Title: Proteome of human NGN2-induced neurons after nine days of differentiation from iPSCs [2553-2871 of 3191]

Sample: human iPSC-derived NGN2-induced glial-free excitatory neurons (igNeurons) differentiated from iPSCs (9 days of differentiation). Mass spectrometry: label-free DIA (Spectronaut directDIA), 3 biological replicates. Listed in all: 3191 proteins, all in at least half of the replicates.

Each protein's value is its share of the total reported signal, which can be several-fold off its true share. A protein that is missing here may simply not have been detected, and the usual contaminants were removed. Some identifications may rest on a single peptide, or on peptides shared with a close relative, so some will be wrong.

rank,gene,protein name,share (ppm)
2553,RANBP2,E3 SUMO-protein ligase RanBP2,23
2554,AHCYL1,S-adenosylhomocysteine hydrolase-like protein 1,23
2555,SUPT5H,Transcription elongation factor SPT5,23
2556,NDUFS6,"NADH dehydrogenase [ubiquinone] iron-sulfur protein 6, mitochondrial",23
2557,TRAPPC4,Trafficking protein particle complex subunit 4,23
2558,MTHFD2,"Bifunctional methylenetetrahydrofolate dehydrogenase/cyclohydrolase, mitochondrial",23
2559,MBOAT7,Membrane-bound acylglycerophosphatidylinositol O-acyltransferase MBOAT7,23
2560,CDC123,Translation initiation factor eIF2 assembly protein,23
2561,VPS13C,Intermembrane lipid transfer protein VPS13C,23
2562,ERLIN1,Erlin-1,22
2563,CLU,Clusterin,22
2564,S100A9,Protein S100-A9,22
2565,PPWD1,Peptidylprolyl isomerase domain and WD repeat-containing protein 1,22
2566,SACM1L,Phosphatidylinositol-3-phosphatase SAC1,22
2567,RPRD1B,Regulation of nuclear pre-mRNA domain-containing protein 1B,22
2568,RUFY1,RUN and FYVE domain-containing protein 1,22
2569,DHX36,ATP-dependent DNA/RNA helicase DHX36,22
2570,PRUNE1,Exopolyphosphatase PRUNE1,22
2571,SCUBE1,"Signal peptide, CUB and EGF-like domain-containing protein 1",22
2572,RIPOR1,Rho family-interacting cell polarization regulator 1,22
2573,LGALSL,Galectin-related protein,22
2574,EXD2,Exonuclease 3'-5' domain-containing protein 2,22
2575,VWA8,von Willebrand factor A domain-containing protein 8,22
2576,PPID,Peptidyl-prolyl cis-trans isomerase D,22
2577,ACIN1,Apoptotic chromatin condensation inducer in the nucleus,22
2578,ANXA11,Annexin A11,22
2579,POLR2H,"DNA-directed RNA polymerases I, II, and III subunit RPABC3",22
2580,EIF4G3,Eukaryotic translation initiation factor 4 gamma 3,22
2581,NLE1,Notchless protein homolog 1,22
2582,IDI1,Isopentenyl-diphosphate Delta-isomerase 1,22
2583,CAPG,Macrophage-capping protein,22
2584,PSME2,Proteasome activator complex subunit 2,22
2585,SETD3,Actin-histidine N-methyltransferase,22
2586,NFYC,Nuclear transcription factor Y subunit gamma,22
2587,GOLM1,Golgi membrane protein 1,22
2588,WDR26,WD repeat-containing protein 26,22
2589,FRY,Protein furry homolog,22
2590,EHMT1,Histone-lysine N-methyltransferase EHMT1,22
2591,SON,Protein SON,21
2592,NOLC1,Nucleolar and coiled-body phosphoprotein 1,21
2593,MRPL13,Large ribosomal subunit protein uL13m,21
2594,RCOR2,REST corepressor 2,21
2595,SSU72,RNA polymerase II subunit A C-terminal domain phosphatase SSU72,21
2596,NUFIP2,FMR1-interacting protein NUFIP2,21
2597,NGFR,Tumor necrosis factor receptor superfamily member 16,21
2598,HEATR3,HEAT repeat-containing protein 3,21
2599,SRGAP1,SLIT-ROBO Rho GTPase-activating protein 1,21
2600,ARFIP1,Arfaptin-1,21
2601,PRKCB,Protein kinase C beta type,21
2602,SMPD4,Sphingomyelin phosphodiesterase 4,21
2603,NARS2,Asparaginyl-tRNA synthetase,21
2604,CNOT3,CCR4-NOT transcription complex subunit 3,21
2605,RPS27,Small ribosomal subunit protein eS27,21
2606,PPP4R3A,Serine/threonine-protein phosphatase 4 regulatory subunit 3A,21
2607,PC,"Pyruvate carboxylase, mitochondrial",21
2608,SLC4A8,Electroneutral sodium bicarbonate exchanger 1,21
2609,ROCK1,Rho-associated protein kinase 1,21
2610,RPL26,Large ribosomal subunit protein uL24,21
2611,RECQL,ATP-dependent DNA helicase Q1,21
2612,CSRP2,Cysteine and glycine-rich protein 2,21
2613,DKC1,H/ACA ribonucleoprotein complex subunit DKC1,21
2614,SMC2,Structural maintenance of chromosomes protein 2,21
2615,SCYL1,N-terminal kinase-like protein,21
2616,DCP1A,mRNA-decapping enzyme 1A,21
2617,DIS3L2,DIS3-like exonuclease 2,21
2618,PODXL2,Podocalyxin-like protein 2,20
2619,ARMCX2,Armadillo repeat-containing X-linked protein 2,20
2620,IGFBP2,Insulin-like growth factor-binding protein 2,20
2621,POLR1C,DNA-directed RNA polymerases I and III subunit RPAC1,20
2622,EIF2B2,Translation initiation factor eIF2B subunit beta,20
2623,PTMA,Prothymosin alpha,20
2624,UCK2,Uridine-cytidine kinase 2,20
2625,PNPLA8,Calcium-independent phospholipase A2-gamma,20
2626,CPEB4,Cytoplasmic polyadenylation element-binding protein 4,20
2627,DNAJC12,DnaJ homolog subfamily C member 12,20
2628,CHD8,Chromodomain-helicase-DNA-binding protein 8,20
2629,CAT,Catalase,20
2630,RRBP1,Ribosome-binding protein 1,20
2631,ABCF2,ATP-binding cassette sub-family F member 2,20
2632,SCRIB,Protein scribble homolog,20
2633,SCN3B,Sodium channel regulatory subunit beta-3,20
2634,LSM14B,Protein LSM14 homolog B,20
2635,FTL,Ferritin light chain,20
2636,EXOSC8,Exosome complex component RRP43,20
2637,KDM3B,Lysine-specific demethylase 3B,20
2638,PPP2R1B,Serine/threonine-protein phosphatase 2A 65 kDa regulatory subunit A beta isoform,20
2639,LINGO1,Leucine-rich repeat and immunoglobulin-like domain-containing nogo receptor-interacting protein 1,20
2640,PMM1,Phosphomannomutase 1,20
2641,PDS5B,Sister chromatid cohesion protein PDS5 homolog B,20
2642,SCD,Stearoyl-CoA desaturase,20
2643,RPS27A,Ubiquitin-ribosomal protein eS31 fusion protein,20
2644,MAP7D1,MAP7 domain-containing protein 1,19
2645,PTDSS1,Phosphatidylserine synthase 1,19
2646,LMTK3,Serine/threonine-protein kinase LMTK3,19
2647,CLSTN3,Calsyntenin-3,19
2648,FSD1L,FSD1-like protein,19
2649,ERI3,ERI1 exoribonuclease 3,19
2650,THUMPD3,tRNA (guanine(6)-N(2))-methyltransferase THUMP3,19
2651,SUN2,SUN domain-containing protein 2,19
2652,XKR4,XK-related protein 4,19
2653,VPS50,Syndetin,19
2654,SNW1,SNW domain-containing protein 1,19
2655,SYMPK,Symplekin,19
2656,HEBP1,Heme-binding protein 1,19
2657,MYBBP1A,Myb-binding protein 1A,19
2658,STK24,Serine/threonine-protein kinase 24,19
2659,BAG5,BAG family molecular chaperone regulator 5,19
2660,PAF1,RNA polymerase II-associated factor 1 homolog,19
2661,MRPS18A,Large ribosomal subunit protein mL66,19
2662,SBF1,Myotubularin-related protein 5,19
2663,AGRN,Agrin,19
2664,RBBP7,Histone-binding protein RBBP7,19
2665,SHPK,Sedoheptulokinase,19
2666,MPC1,Mitochondrial pyruvate carrier 1,19
2667,MCAM,Cell surface glycoprotein MUC18,19
2668,ZCCHC3,Zinc finger CCHC domain-containing protein 3,19
2669,RSU1,Ras suppressor protein 1,19
2670,BYSL,Bystin,19
2671,PRMT8,Protein arginine N-methyltransferase 8,19
2672,NME4,"Nucleoside diphosphate kinase, mitochondrial",19
2673,INPP5F,Phosphatidylinositide phosphatase SAC2,19
2674,MBD3,Methyl-CpG-binding domain protein 3,19
2675,MECR,"Enoyl-[acyl-carrier-protein] reductase, mitochondrial",19
2676,ZNF638,Zinc finger protein 638,18
2677,WASF2,Actin-binding protein WASF2,18
2678,LACTB,"Serine beta-lactamase-like protein LACTB, mitochondrial",18
2679,BCAM,Basal cell adhesion molecule,18
2680,ANXA3,Annexin A3,18
2681,SMC3,Structural maintenance of chromosomes protein 3,18
2682,RAPGEF4,Rap guanine nucleotide exchange factor 4,18
2683,TNPO2,Transportin-2,18
2684,CD2AP,CD2-associated protein,18
2685,EPB41L2,Band 4.1-like protein 2,18
2686,DDX21,Nucleolar RNA helicase 2,18
2687,METAP1,Methionine aminopeptidase 1,18
2688,FLAD1,FAD synthase,18
2689,CPSF2,Cleavage and polyadenylation specificity factor subunit 2,18
2690,USP47,Ubiquitin carboxyl-terminal hydrolase 47,18
2691,TXLNA,Alpha-taxilin,18
2692,NECTIN1,Nectin-1,18
2693,NT5DC1,5'-nucleotidase domain-containing protein 1,18
2694,UNC5C,Netrin receptor UNC5C,18
2695,CWC15,Spliceosome-associated protein CWC15 homolog,18
2696,SMCHD1,Structural maintenance of chromosomes flexible hinge domain-containing protein 1,18
2697,SLC23A2,Solute carrier family 23 member 2,18
2698,HAT1,Histone acetyltransferase type B catalytic subunit,18
2699,SYN2,Synapsin-2,18
2700,SORT1,Sortilin,18
2701,POLDIP2,Polymerase delta-interacting protein 2,18
2702,PSMG3,Proteasome assembly chaperone 3,18
2703,MRPL37,Large ribosomal subunit protein mL37,18
2704,SUMO2,Small ubiquitin-related modifier 2,18
2705,EXOSC2,Exosome complex component RRP4,18
2706,CHORDC1,Cysteine and histidine-rich domain-containing protein 1,18
2707,CYP2S1,Cytochrome P450 2S1,18
2708,TRIP12,E3 ubiquitin-protein ligase TRIP12,18
2709,NUBP2,Cytosolic Fe-S cluster assembly factor NUBP2,18
2710,MARK1,Serine/threonine-protein kinase MARK1,18
2711,ACOT9,"Acyl-coenzyme A thioesterase 9, mitochondrial",18
2712,CIAO1,Probable cytosolic iron-sulfur protein assembly protein CIAO1,18
2713,AIMP1,Aminoacyl tRNA synthase complex-interacting multifunctional protein 1,18
2714,RDX,Radixin,17
2715,TBC1D4,TBC1 domain family member 4,17
2716,ACVR1B,Activin receptor type-1B,17
2717,PIAS4,E3 SUMO-protein ligase PIAS4,17
2718,LRBA,Lipopolysaccharide-responsive and beige-like anchor protein,17
2719,SLC38A2,Sodium-coupled neutral amino acid symporter 2,17
2720,SRPK1,SRSF protein kinase 1,17
2721,NUP62,Nuclear pore glycoprotein p62,17
2722,PPP4R2,Serine/threonine-protein phosphatase 4 regulatory subunit 2,17
2723,MCM5,DNA replication licensing factor MCM5,17
2724,FAM136A,Protein FAM136A,17
2725,BIN1,Myc box-dependent-interacting protein 1,17
2726,BTAF1,TATA-binding protein-associated factor 172,17
2727,FAM98A,Protein FAM98A,17
2728,GATAD2A,Transcriptional repressor p66-alpha,17
2729,COL18A1,Collagen alpha-1(XVIII) chain,17
2730,GRK2,Beta-adrenergic receptor kinase 1,17
2731,STX16,Syntaxin-16,17
2732,MARK2,Serine/threonine-protein kinase MARK2,17
2733,BUD31,Protein BUD31 homolog,17
2734,ZC3H4,Zinc finger CCCH domain-containing protein 4,17
2735,RRM2,Ribonucleoside-diphosphate reductase subunit M2,17
2736,GAK,Cyclin-G-associated kinase,17
2737,DHRS1,Dehydrogenase/reductase SDR family member 1,17
2738,TRIM24,Transcription intermediary factor 1-alpha,17
2739,AKAP8L,A-kinase anchor protein 8-like,17
2740,KGD4,Alpha-ketoglutarate dehydrogenase component 4,17
2741,WDR3,WD repeat-containing protein 3,17
2742,TPM2,Tropomyosin beta chain,17
2743,SNX5,Sorting nexin-5,17
2744,ASH2L,Set1/Ash2 histone methyltransferase complex subunit ASH2,17
2745,FNTB,Protein farnesyltransferase subunit beta,17
2746,TRPV2,Transient receptor potential cation channel subfamily V member 2,17
2747,ZC3H15,Zinc finger CCCH domain-containing protein 15,16
2748,RFC3,Replication factor C subunit 3,16
2749,PPM1F,Protein phosphatase 1F,16
2750,NOP2,28S rRNA (cytosine(4447)-C(5))-methyltransferase,16
2751,ACAA1,"3-ketoacyl-CoA thiolase, peroxisomal",16
2752,ME1,NADP-dependent malic enzyme,16
2753,ATP1A2,Sodium/potassium-transporting ATPase subunit alpha-2,16
2754,SLC44A1,Choline transporter-like protein 1,16
2755,HELLS,Lymphoid-specific helicase,16
2756,GABRB3,Gamma-aminobutyric acid receptor subunit beta-3,16
2757,PXN,Paxillin,16
2758,MPG,DNA-3-methyladenine glycosylase,16
2759,YME1L1,ATP-dependent zinc metalloprotease YME1L1,16
2760,TSC1,Hamartin,16
2761,SV2B,Synaptic vesicle glycoprotein 2B,16
2762,ORC4,Origin recognition complex subunit 4,16
2763,NUP188,Nucleoporin NUP188,16
2764,DNAJC5,DnaJ homolog subfamily C member 5,16
2765,TRMT1,tRNA (guanine(26)-N(2))-dimethyltransferase,16
2766,ABCB6,ATP-binding cassette sub-family B member 6,16
2767,NLGN2,Neuroligin-2,16
2768,LARS2,"Leucine--tRNA ligase, mitochondrial",16
2769,DCPS,m7GpppX diphosphatase,16
2770,DSG2,Desmoglein-2,16
2771,VPS25,Vacuolar protein-sorting-associated protein 25,16
2772,LPCAT4,Lysophospholipid acyltransferase LPCAT4,16
2773,PPP4C,Serine/threonine-protein phosphatase 4 catalytic subunit,16
2774,UBQLN4,Ubiquilin-4,16
2775,POGLUT2,Protein O-glucosyltransferase 2,16
2776,RBBP5,Retinoblastoma-binding protein 5,16
2777,PALM2AKAP2,PALM2-AKAP2 fusion protein,16
2778,RBM15,RNA-binding protein 15,16
2779,PPFIA2,Liprin-alpha-2,15
2780,DHPS,Deoxyhypusine synthase,15
2781,MKI67,Proliferation marker protein Ki-67,15
2782,CDKN2AIP,CDKN2A-interacting protein,15
2783,GPT2,Alanine aminotransferase 2,15
2784,MFN1,Mitofusin-1,15
2785,SLC1A2,Excitatory amino acid transporter 2,15
2786,EXOSC9,Exosome complex component RRP45,15
2787,BCCIP,BRCA2 and CDKN1A-interacting protein,15
2788,MARK3,MAP/microtubule affinity-regulating kinase 3,15
2789,MSH6,DNA mismatch repair protein Msh6,15
2790,GALC,Galactocerebrosidase,15
2791,HK2,Hexokinase-2,15
2792,ATP6V0A2,V-type proton ATPase 116 kDa subunit a 2,15
2793,ARID1A,AT-rich interactive domain-containing protein 1A,15
2794,MRPL44,Large ribosomal subunit protein mL44,15
2795,PNO1,RNA-binding protein PNO1,15
2796,MFF,Mitochondrial fission factor,15
2797,ACTN3,Alpha-actinin-3,15
2798,ILK,Scaffold protein ILK,15
2799,GTF3C3,General transcription factor 3C polypeptide 3,15
2800,NUDT9,"ADP-ribose pyrophosphatase, mitochondrial",15
2801,SYT2,Synaptotagmin-2,15
2802,ALK,ALK tyrosine kinase receptor,15
2803,RBPMS,RNA-binding protein with multiple splicing,15
2804,HECW2,E3 ubiquitin-protein ligase HECW2,14
2805,NELFCD,Negative elongation factor C/D,14
2806,RFC2,Replication factor C subunit 2,14
2807,NF1,Neurofibromin,14
2808,CNTNAP4,Contactin-associated protein-like 4,14
2809,SGIP1,SH3-containing GRB2-like protein 3-interacting protein 1,14
2810,DHX16,Pre-mRNA-splicing factor ATP-dependent RNA helicase DHX16,14
2811,MMAB,Corrinoid adenosyltransferase MMAB,14
2812,LAGE3,EKC/KEOPS complex subunit LAGE3,14
2813,PGP,Glycerol-3-phosphate phosphatase,14
2814,IFIT5,Interferon-induced protein with tetratricopeptide repeats 5,14
2815,SRPRA,Signal recognition particle receptor subunit alpha,14
2816,SETD1A,Histone-lysine N-methyltransferase SETD1A,14
2817,RNF114,E3 ubiquitin-protein ligase RNF114,14
2818,SLC2A3,"Solute carrier family 2, facilitated glucose transporter member 3",14
2819,NOC2L,Nucleolar complex protein 2 homolog,14
2820,PIGS,GPI-anchor transamidase component PIGS,14
2821,RRP1B,Ribosomal RNA processing protein 1 homolog B,14
2822,GRIA2,Glutamate receptor 2,14
2823,POLR2C,DNA-directed RNA polymerase II subunit RPB3,14
2824,DOCK3,Dedicator of cytokinesis protein 3,14
2825,C2CD4C,C2 calcium-dependent domain-containing protein 4C,14
2826,PRORP,Mitochondrial ribonuclease P catalytic subunit,14
2827,PSMD10,26S proteasome non-ATPase regulatory subunit 10,14
2828,KRT19,"Keratin, type I cytoskeletal 19",14
2829,DAG1,Dystroglycan 1,14
2830,IRF3,Interferon regulatory factor 3,14
2831,LANCL2,LanC-like protein 2,14
2832,SCLY,Selenocysteine lyase,14
2833,MROH1,Maestro heat-like repeat-containing protein family member 1,14
2834,WDR12,Ribosome biogenesis protein WDR12,14
2835,MTMR2,"Phosphatidylinositol-3,5-bisphosphate 3-phosphatase MTMR2",14
2836,INTS3,Integrator complex subunit 3,14
2837,ATP5PF,"ATP synthase peripheral stalk subunit F6, mitochondrial",14
2838,PROM1,Prominin-1,13
2839,SIRT3,"NAD-dependent protein deacetylase sirtuin-3, mitochondrial",13
2840,ANAPC7,Anaphase-promoting complex subunit 7,13
2841,PTRHD1,Putative peptidyl-tRNA hydrolase PTRHD1,13
2842,CAPN2,Calpain-2 catalytic subunit,13
2843,EPHA4,Ephrin type-A receptor 4,13
2844,UPF3B,Regulator of nonsense transcripts 3B,13
2845,HMBS,Porphobilinogen deaminase,13
2846,HSPBP1,Hsp70-binding protein 1,13
2847,SORBS1,Sorbin and SH3 domain-containing protein 1,13
2848,KIF5A,Kinesin heavy chain isoform 5A,13
2849,TATDN1,Deoxyribonuclease TATDN1,13
2850,OSTF1,Osteoclast-stimulating factor 1,13
2851,ABLIM3,Actin-binding LIM protein 3,13
2852,RAB9B,Ras-related protein Rab-9B,13
2853,CHMP4A,Charged multivesicular body protein 4a,13
2854,VAMP1,Vesicle-associated membrane protein 1,13
2855,MRPL39,Large ribosomal subunit protein mL39,13
2856,LSR,Lipolysis-stimulated lipoprotein receptor,13
2857,DIP2C,Disco-interacting protein 2 homolog C,13
2858,UBE2G1,Ubiquitin-conjugating enzyme E2 G1,13
2859,NPM3,Nucleoplasmin-3,13
2860,KIRREL1,Kin of IRRE-like protein 1,13
2861,WDR6,tRNA (34-2'-O)-methyltransferase regulator WDR6,13
2862,TBL1XR1,F-box-like/WD repeat-containing protein TBL1XR1,13
2863,TBRG4,FAST kinase domain-containing protein 4,13
2864,SIN3A,Paired amphipathic helix protein Sin3a,13
2865,PUS1,Pseudouridylate synthase 1 homolog,13
2866,BIRC6,Dual E2 ubiquitin-conjugating enzyme/E3 ubiquitin-protein ligase BIRC6,13
2867,CEBPZ,CCAAT/enhancer-binding protein zeta,13
2868,BSN,Protein bassoon,12
2869,PPP1R14C,Protein phosphatase 1 regulatory subunit 14C,12
2870,CDC73,Parafibromin,12
2871,PDCD11,Protein RRP5 homolog,12